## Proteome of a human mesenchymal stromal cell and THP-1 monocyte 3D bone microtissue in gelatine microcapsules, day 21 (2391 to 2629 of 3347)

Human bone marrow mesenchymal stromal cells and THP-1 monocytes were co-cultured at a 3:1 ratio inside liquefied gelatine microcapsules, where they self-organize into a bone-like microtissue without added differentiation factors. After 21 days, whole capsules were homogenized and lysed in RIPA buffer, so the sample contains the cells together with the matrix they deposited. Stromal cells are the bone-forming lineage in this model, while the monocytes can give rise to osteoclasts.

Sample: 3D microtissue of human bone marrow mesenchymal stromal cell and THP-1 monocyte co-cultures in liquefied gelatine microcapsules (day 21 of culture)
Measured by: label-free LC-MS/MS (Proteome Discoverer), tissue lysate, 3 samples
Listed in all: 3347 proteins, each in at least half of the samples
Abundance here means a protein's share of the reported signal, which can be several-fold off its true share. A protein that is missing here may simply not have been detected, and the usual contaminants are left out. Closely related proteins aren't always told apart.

ADP-ribosylation factor-like protein 1 (ARL1): 4.2 ppm, found in 2 of 3; Golgi membrane protein 1 (GOLM1): 4.2 ppm; Spartin (SPART): 4.2 ppm, found in 2 of 3; TBC1 domain family member 9B (TBC1D9B): 4.2 ppm; Gremlin-2 (GREM2): 4.2 ppm, found in 2 of 3; Probable E3 ubiquitin-protein ligase HECTD4 (HECTD4): 4.2 ppm, found in 2 of 3; NEDD8-conjugating enzyme Ubc12 (UBE2M): 4.1 ppm; Caprin-1 (CAPRIN1): 4.1 ppm; AP-1 complex subunit sigma-1A (AP1S1): 4.1 ppm; Periodic tryptophan protein 1 homolog (PWP1): 4.1 ppm; Acyl-coenzyme A thioesterase 13 (ACOT13): 4.1 ppm; Developmentally-regulated GTP-binding protein 2 (DRG2): 4.1 ppm, found in 2 of 3; Serine/threonine-protein phosphatase 2A activator (PTPA): 4.1 ppm; Phosphatidylinositol 3,4,5-trisphosphate 5-phosphatase 2 (INPPL1): 4.1 ppm, found in 2 of 3; Retinol dehydrogenase 11 (RDH11): 4.1 ppm, found in 2 of 3; UMP-CMP kinase (CMPK1): 4.1 ppm; Scavenger receptor cysteine-rich type 1 protein M130 (CD163): 4.1 ppm, found in 2 of 3; Solute carrier family 52, riboflavin transporter, member 2 (SLC52A2): 4.1 ppm, found in 2 of 3; Large ribosomal subunit protein bL19m (MRPL19): 4 ppm; Claudin-11 (CLDN11): 4 ppm, found in 2 of 3; Malignant T-cell-amplified sequence 1 (MCTS1): 4 ppm; Ribonucleoside-diphosphate reductase subunit M2 B (RRM2B): 4 ppm, found in 2 of 3; NF-kappa-B-activating protein (NKAP): 4 ppm; Glycerophosphodiester phosphodiesterase 1 (GDE1): 4 ppm, found in 2 of 3; Integrin-linked kinase-associated serine/threonine phosphatase 2C (ILKAP): 4 ppm, found in 2 of 3; Interferon regulatory factor 5 (IRF5): 4 ppm; Ribosome biogenesis protein WDR12 (WDR12): 4 ppm, found in 2 of 3; Cytoplasmic dynein 1 light intermediate chain 2 (DYNC1LI2): 4 ppm; U5 small nuclear ribonucleoprotein 40 kDa protein (SNRNP40): 4 ppm, found in 2 of 3.
Coatomer subunit zeta-1 (COPZ1): 3.9 ppm; Glycosaminoglycan xylosylkinase (FAM20B): 3.9 ppm, found in 2 of 3; EKC/KEOPS complex subunit TP53RK (TP53RK): 3.9 ppm, found in 2 of 3; High mobility group nucleosome-binding domain-containing protein 5 (HMGN5): 3.9 ppm; NADH dehydrogenase [ubiquinone] 1 alpha subcomplex subunit 10, mitochondrial (NDUFA10): 3.9 ppm, found in 2 of 3; WD repeat-containing protein 18 (WDR18): 3.9 ppm, found in 2 of 3; Caspase-1 (CASP1): 3.9 ppm; Inactive rhomboid protein 2 (RHBDF2): 3.9 ppm, found in 2 of 3; Bone morphogenetic protein 1 (BMP1): 3.9 ppm, found in 2 of 3; Branched-chain-amino-acid aminotransferase, cytosolic (BCAT1): 3.9 ppm; Histone-arginine methyltransferase CARM1 (CARM1): 3.9 ppm; Nurim (NRM): 3.9 ppm, found in 2 of 3; Optic atrophy 3 protein (OPA3): 3.9 ppm, found in 2 of 3; Dynein light chain Tctex-type 3 (DYNLT3): 3.9 ppm, found in 2 of 3; Putative dehydrogenase/reductase SDR family member 4-like 1 (DHRS4L1): 3.9 ppm; Ran-specific GTPase-activating protein (RANBP1): 3.9 ppm; Myeloid cell surface antigen CD33 (CD33): 3.9 ppm, found in 2 of 3; Tubulin-specific chaperone D (TBCD): 3.9 ppm, found in 2 of 3; Acyl-CoA-binding protein (DBI): 3.9 ppm; Isopentenyl-diphosphate Delta-isomerase 1 (IDI1): 3.8 ppm; Adhesion G protein-coupled receptor L3 (ADGRL3): 3.8 ppm; Ribosomal protein eL22-like (RPL22L1): 3.8 ppm, found in 2 of 3; Afamin (AFM): 3.8 ppm; Phospholipid-transporting ATPase IB (ATP8A2): 3.8 ppm; Arf-GAP domain and FG repeat-containing protein 1 (AGFG1): 3.8 ppm, found in 2 of 3; Mitochondrial inner membrane protein OXA1L (OXA1L): 3.8 ppm; Neurogenic locus notch homolog protein 3 (NOTCH3): 3.8 ppm; Splicing factor 3A subunit 2 (SF3A2): 3.8 ppm, found in 2 of 3; Cytochrome b-c1 complex subunit 6, mitochondrial (UQCRH): 3.8 ppm.
Type 2 phosphatidylinositol 4,5-bisphosphate 4-phosphatase (PIP4P2): 3.8 ppm, found in 2 of 3; Large ribosomal subunit protein bL20m (MRPL20): 3.8 ppm, found in 2 of 3; Heat shock 70 kDa protein 14 (HSPA14): 3.8 ppm, found in 2 of 3; Stromal cell-derived factor 2-like protein 1 (SDF2L1): 3.7 ppm; Phosphoribosyl pyrophosphate synthase-associated protein 1 (PRPSAP1): 3.7 ppm, found in 2 of 3; Active breakpoint cluster region-related protein (ABR): 3.7 ppm, found in 2 of 3; Succinate dehydrogenase cytochrome b560 subunit, mitochondrial (SDHC): 3.7 ppm, found in 2 of 3; TBC1 domain family member 2A (TBC1D2): 3.7 ppm, found in 2 of 3; Survival of motor neuron-related-splicing factor 30 (SMNDC1): 3.7 ppm; General transcription factor IIF subunit 2 (GTF2F2): 3.7 ppm, found in 2 of 3; AMP deaminase 3 (AMPD3): 3.7 ppm, found in 2 of 3; Drebrin (DBN1): 3.7 ppm, found in 2 of 3; Leucine-rich repeat flightless-interacting protein 1 (LRRFIP1): 3.7 ppm; Alpha-1B-glycoprotein (A1BG): 3.7 ppm, found in 2 of 3; Acetyl-CoA carboxylase 1 (ACACA): 3.7 ppm; E3 ubiquitin-protein ligase RNF213 (RNF213): 3.6 ppm; Coiled-coil and C2 domain-containing protein 1B (CC2D1B): 3.6 ppm; Ubiquitin-fold modifier 1 (UFM1): 3.6 ppm; C1GALT1-specific chaperone 1 (C1GALT1C1): 3.6 ppm, found in 2 of 3; Putative protein-lysine deacylase ABHD14B (ABHD14B): 3.6 ppm; Ubiquitin carboxyl-terminal hydrolase 39 (USP39): 3.6 ppm, found in 2 of 3; Glucose-6-phosphate exchanger SLC37A4 (SLC37A4): 3.6 ppm, found in 2 of 3; Thiosulfate sulfurtransferase (TST): 3.6 ppm, found in 2 of 3; Endophilin-A2 (SH3GL1): 3.6 ppm; PHD finger-like domain-containing protein 5A (PHF5A): 3.6 ppm, found in 2 of 3; NADH dehydrogenase [ubiquinone] 1 beta subcomplex subunit 8, mitochondrial (NDUFB8): 3.6 ppm; Integrin alpha-7 (ITGA7): 3.6 ppm; Interferon-induced GTP-binding protein Mx1 (MX1): 3.6 ppm, found in 2 of 3; Acetoacetyl-CoA synthetase (AACS): 3.5 ppm, found in 2 of 3.
Tyrosine-protein phosphatase non-receptor type 23 (PTPN23): 3.5 ppm, found in 2 of 3; Sulfotransferase 1A4 (SULT1A4): 3.5 ppm, found in 2 of 3; NAD kinase (NADK): 3.5 ppm, found in 2 of 3; Microtubule-associated protein 1S (MAP1S): 3.5 ppm; ADAMTS-like protein 4 (ADAMTSL4): 3.5 ppm, found in 2 of 3; Probable serine carboxypeptidase CPVL (CPVL): 3.5 ppm, found in 2 of 3; Transmembrane protein 41A (TMEM41A): 3.5 ppm, found in 2 of 3; Vacuolar protein-sorting-associated protein 36 (VPS36): 3.5 ppm, found in 2 of 3; EH domain-binding protein 1-like protein 1 (EHBP1L1): 3.5 ppm, found in 2 of 3; Large ribosomal subunit protein uL15m (MRPL15): 3.5 ppm, found in 2 of 3; Rap1 GTPase-GDP dissociation stimulator 1 (RAP1GDS1): 3.5 ppm; Peptidyl-tRNA hydrolase 2, mitochondrial (PTRH2): 3.5 ppm; Cleavage stimulation factor subunit 3 (CSTF3): 3.5 ppm, found in 2 of 3; Peptidyl-glycine alpha-amidating monooxygenase (PAM): 3.5 ppm; Kelch repeat and BTB domain-containing protein 11 (KBTBD11): 3.5 ppm, found in 2 of 3; Protein CREG1 (CREG1): 3.5 ppm; NADH dehydrogenase [ubiquinone] 1 beta subcomplex subunit 9 (NDUFB9): 3.5 ppm; von Willebrand factor A domain-containing protein 5A (VWA5A): 3.5 ppm, found in 2 of 3; Ribosome production factor 2 homolog (RPF2): 3.5 ppm, found in 2 of 3; Golgin subfamily A member 7 (GOLGA7): 3.5 ppm; Rho-related GTP-binding protein RhoC (RHOC): 3.5 ppm; Protein FAM91A1 (FAM91A1): 3.4 ppm; Transmembrane protein 160 (TMEM160): 3.4 ppm; Deoxyribonuclease-2-alpha (DNASE2): 3.4 ppm; Heat shock 70 kDa protein 13 (HSPA13): 3.4 ppm; Coiled-coil domain-containing protein 6 (CCDC6): 3.4 ppm, found in 2 of 3; Golgi integral membrane protein 4 (GOLIM4): 3.4 ppm; Coatomer subunit gamma-2 (COPG2): 3.4 ppm, found in 2 of 3; Enoyl-CoA delta isomerase 1, mitochondrial (ECI1): 3.4 ppm.
Ubiquitin carboxyl-terminal hydrolase 15 (USP15): 3.4 ppm; Beta-centractin (ACTR1B): 3.4 ppm, found in 2 of 3; Bcl-2 homologous antagonist/killer (BAK1): 3.3 ppm, found in 2 of 3; Importin subunit alpha-3 (KPNA4): 3.3 ppm, found in 2 of 3; DCC-interacting protein 13-alpha (APPL1): 3.3 ppm; Golgi-associated PDZ and coiled-coil motif-containing protein (GOPC): 3.3 ppm; Sorting nexin-3 (SNX3): 3.3 ppm; AP-3 complex subunit sigma-1 (AP3S1): 3.3 ppm; Polyadenylate-binding protein 2 (PABPN1): 3.3 ppm; U2 small nuclear ribonucleoprotein A' (SNRPA1): 3.3 ppm; Regucalcin (RGN): 3.3 ppm, found in 2 of 3; (E3-independent) E2 ubiquitin-conjugating enzyme (UBE2O): 3.3 ppm, found in 2 of 3; Eukaryotic translation initiation factor 4E type 2 (EIF4E2): 3.3 ppm; Sodium-dependent phosphate transporter 2 (SLC20A2): 3.3 ppm, found in 2 of 3; MOB kinase activator 1B (MOB1B): 3.2 ppm; Lipopolysaccharide-responsive and beige-like anchor protein (LRBA): 3.2 ppm; Golgin subfamily B member 1 (GOLGB1): 3.2 ppm; Small nuclear ribonucleoprotein E (SNRPE): 3.2 ppm; UDP-glucuronosyltransferase 2A3 (UGT2A3): 3.2 ppm; Soluble calcium-activated nucleotidase 1 (CANT1): 3.2 ppm, found in 2 of 3; Lysophospholipid acyltransferase 5 (LPCAT3): 3.2 ppm, found in 2 of 3; Eukaryotic translation initiation factor 1A, Y-chromosomal (EIF1AY): 3.2 ppm, found in 2 of 3; Double-strand break repair protein MRE11 (MRE11): 3.2 ppm, found in 2 of 3; Phosphatidylinositol 3,4,5-trisphosphate-dependent Rac exchanger 1 protein (PREX1): 3.2 ppm, found in 2 of 3; Protein deacetylase HDAC6 (HDAC6): 3.1 ppm, found in 2 of 3; SH3 and PX domain-containing protein 2B (SH3PXD2B): 3.1 ppm, found in 2 of 3; Neuropilin-2 (NRP2): 3.1 ppm; Protein FAM3C (FAM3C): 3.1 ppm, found in 2 of 3; Elongation factor Ts, mitochondrial (TSFM): 3.1 ppm, found in 2 of 3.
Thioredoxin domain-containing protein 17 (TXNDC17): 3.1 ppm; Peptidyl-prolyl cis-trans isomerase H (PPIH): 3.1 ppm, found in 2 of 3; MMS19 nucleotide excision repair protein homolog (MMS19): 3.1 ppm, found in 2 of 3; Thioredoxin domain-containing protein 12 (TXNDC12): 3.1 ppm; Cohesin subunit SA-2 (STAG2): 3.1 ppm, found in 2 of 3; Mitochondrial import receptor subunit TOM7 homolog (TOMM7): 3.1 ppm, found in 2 of 3; Protein MON2 homolog (MON2): 3.1 ppm; Angiogenin (ANG): 3 ppm, found in 2 of 3; Nuclear factor 1 C-type (NFIC): 3 ppm, found in 2 of 3; Large ribosomal subunit protein mL37 (MRPL37): 3 ppm, found in 2 of 3; ATP synthase F(0) complex subunit e, mitochondrial (ATP5ME): 3 ppm; NADH dehydrogenase [ubiquinone] 1 subunit C2 (NDUFC2): 3 ppm; Phosphatidylinositol 3-kinase regulatory subunit alpha (PIK3R1): 3 ppm, found in 2 of 3; Arylsulfatase D (ARSD): 3 ppm, found in 2 of 3; Mitogen-activated protein kinase 14 (MAPK14): 3 ppm; Solute carrier family 25 member 44 (SLC25A44): 3 ppm, found in 2 of 3; Ankyrin-2 (ANK2): 3 ppm; Small ribosomal subunit protein mS34 (MRPS34): 3 ppm; COP9 signalosome complex subunit 4 (COPS4): 3 ppm; DCC-interacting protein 13-beta (APPL2): 3 ppm; Peripheral plasma membrane protein CASK (CASK): 3 ppm; Dihydroxyacetone phosphate acyltransferase (GNPAT): 3 ppm, found in 2 of 3; Sodium/calcium exchanger 1 (SLC8A1): 3 ppm, found in 2 of 3; tRNA (guanine(6)-N(2))-methyltransferase THUMP3 (THUMPD3): 3 ppm, found in 2 of 3; Serine/threonine-protein phosphatase 4 catalytic subunit (PPP4C): 3 ppm; N(4)-(beta-N-acetylglucosaminyl)-L-asparaginase (AGA): 3 ppm; Ribonucleoside-diphosphate reductase large subunit (RRM1): 3 ppm; Hepatocyte growth factor-regulated tyrosine kinase substrate (HGS): 3 ppm; Soluble scavenger receptor cysteine-rich domain-containing protein SSC5D (SSC5D): 3 ppm.
A-kinase anchor protein 12 (AKAP12): 3 ppm, found in 2 of 3; Steryl-sulfatase (STS): 2.9 ppm, found in 2 of 3; Pyruvate carboxylase, mitochondrial (PC): 2.9 ppm; Importin subunit alpha-1 (KPNA2): 2.9 ppm, found in 2 of 3; D-glutamate cyclase, mitochondrial (DGLUCY): 2.9 ppm, found in 2 of 3; Deoxyribose-phosphate aldolase (DERA): 2.9 ppm, found in 2 of 3; ADP-ribosylation factor GTPase-activating protein 2 (ARFGAP2): 2.9 ppm, found in 2 of 3; Transmembrane protein 214 (TMEM214): 2.9 ppm, found in 2 of 3; Nuclear pore complex protein Nup133 (NUP133): 2.9 ppm, found in 2 of 3; Alpha-1,6-mannosylglycoprotein 6-beta-N-acetylglucosaminyltransferase A (MGAT5): 2.9 ppm, found in 2 of 3; Engulfment and cell motility protein 2 (ELMO2): 2.9 ppm; Tyrosine-protein kinase BTK (BTK): 2.9 ppm, found in 2 of 3; Nucleolysin TIAR (TIAL1): 2.9 ppm; Rho GTPase-activating protein 15 (ARHGAP15): 2.9 ppm, found in 2 of 3; PHD finger protein 6 (PHF6): 2.9 ppm, found in 2 of 3; Complement C1q subcomponent subunit B (C1QB): 2.9 ppm, found in 2 of 3; Serine/arginine-rich splicing factor 4 (SRSF4): 2.9 ppm, found in 2 of 3; Macrophage colony-stimulating factor 1 (CSF1): 2.9 ppm, found in 2 of 3; Stanniocalcin-2 (STC2): 2.9 ppm, found in 2 of 3; Metalloreductase STEAP3 (STEAP3): 2.9 ppm, found in 2 of 3; Tensin-3 (TNS3): 2.9 ppm, found in 2 of 3; Recombining binding protein suppressor of hairless (RBPJ): 2.8 ppm, found in 2 of 3; Sister chromatid cohesion protein PDS5 homolog A (PDS5A): 2.8 ppm; Zinc transporter SLC39A7 (SLC39A7): 2.8 ppm; Large ribosomal subunit protein mL45 (MRPL45): 2.8 ppm, found in 2 of 3; Glutaryl-CoA dehydrogenase, mitochondrial (GCDH): 2.8 ppm, found in 2 of 3; Oxidation resistance protein 1 (OXR1): 2.8 ppm, found in 2 of 3; Signal-induced proliferation-associated protein 1 (SIPA1): 2.8 ppm, found in 2 of 3; Ribosomal protein S6 kinase alpha-3 (RPS6KA3): 2.8 ppm, found in 2 of 3.
Disintegrin and metalloproteinase domain-containing protein 17 (ADAM17): 2.8 ppm, found in 2 of 3; Parafibromin (CDC73): 2.8 ppm, found in 2 of 3; Keratin, type II cytoskeletal 8 (KRT8): 2.8 ppm, found in 2 of 3; ADP-ribosylation factor-like protein 6-interacting protein 4 (ARL6IP4): 2.8 ppm, found in 2 of 3; Spermine synthase (SMS): 2.8 ppm; Guanine nucleotide-binding protein G(i) subunit alpha-1 (GNAI1): 2.8 ppm, found in 2 of 3; Methylosome protein WDR77 (WDR77): 2.8 ppm, found in 2 of 3; Large ribosomal subunit protein bL9m (MRPL9): 2.8 ppm, found in 2 of 3; Band 4.1-like protein 3 (EPB41L3): 2.8 ppm, found in 2 of 3; Mitochondrial transcription rescue factor 1 (MTRES1): 2.8 ppm; Diphosphoinositol polyphosphate phosphohydrolase 1 (NUDT3): 2.8 ppm, found in 2 of 3; Mitochondrial peptide methionine sulfoxide reductase (MSRA): 2.8 ppm; Putative glutamine amidotransferase-like class 1 domain-containing protein 3B, mitochondrial (GATD3B): 2.8 ppm; Serine/threonine-protein kinase WNK1 (WNK1): 2.8 ppm, found in 2 of 3; Transmembrane protein with metallophosphoesterase domain (TMPPE): 2.7 ppm, found in 2 of 3; Unconventional myosin-Ie (MYO1E): 2.7 ppm; General transcription factor IIF subunit 1 (GTF2F1): 2.7 ppm, found in 2 of 3; 2'-5'-oligoadenylate synthase 2 (OAS2): 2.7 ppm, found in 2 of 3; Tight junction protein 1 (TJP1): 2.7 ppm, found in 2 of 3; Damage-control phosphatase ARMT1 (ARMT1): 2.7 ppm, found in 2 of 3; RNA polymerase II-associated protein 3 (RPAP3): 2.7 ppm, found in 2 of 3; Rho GTPase-activating protein 4 (ARHGAP4): 2.7 ppm; Mannose-6-phosphate isomerase (MPI): 2.7 ppm, found in 2 of 3; RNA-binding protein 39 (RBM39): 2.7 ppm; Sodium/hydrogen exchanger 1 (SLC9A1): 2.7 ppm, found in 2 of 3; MICOS complex subunit MIC13 (MICOS13): 2.7 ppm; Small ubiquitin-related modifier 1 (SUMO1): 2.7 ppm, found in 2 of 3; NIF3-like protein 1 (NIF3L1): 2.7 ppm, found in 2 of 3; Large ribosomal subunit protein bL21m (MRPL21): 2.7 ppm, found in 2 of 3.
Lysophospholipase-like protein 1 (LYPLAL1): 2.7 ppm, found in 2 of 3; Small nuclear ribonucleoprotein-associated proteins B and B' (SNRPB): 2.6 ppm; Legumain (LGMN): 2.6 ppm, found in 2 of 3; Nuclear transport factor 2 (NUTF2): 2.6 ppm; Retinoblastoma-binding protein 5 (RBBP5): 2.6 ppm; Myosin regulatory light polypeptide 9 (MYL9): 2.6 ppm, found in 2 of 3; Vitamin K-dependent protein S (PROS1): 2.6 ppm, found in 2 of 3.